# Ccdc40 Coiled-coil domain-containing protein 40, Mus musculus

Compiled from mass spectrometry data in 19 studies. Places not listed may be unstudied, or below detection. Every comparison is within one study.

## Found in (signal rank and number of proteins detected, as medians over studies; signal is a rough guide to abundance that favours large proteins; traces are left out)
• round spermatids  #610 of 6100 (2 studies, 390 to 830)
• sperm  #870 of 4600 (2 studies, 570 to 1200)
• testis  #1200 of 5200 (7 studies, 210 to 4700)
• alveolar type 2 cells  #1200 of 3700 (1 study)
• forebrain  #1800 of 7600 (1 study)
• astrocytes  #3900 of 6800 (2 studies)
• lung  #4700 of 8000 (2 studies, 3300 to 6100)

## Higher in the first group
• sorted male germ cells from mouse testis; round spermatids vs late diplotene spermatocytes: 1.5-fold (n=3)
• sorted male germ cells from mouse testis; early diplotene vs late pachytene spermatocytes: 1.7-fold (n=3)

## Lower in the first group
• sperm from the cauda epididymis of 8-week-old male mice; Tmem232 knockout vs wild type: 2.9-fold (n=3)
• testes of adult mice; Mov10l1 conditional knockout vs littermate control: 1.7-fold (n=5)
• testis of six-week-old male C57 mice; NHWD870 (4 mg/kg, 3 weeks) vs untreated: 1.4-fold (n=3)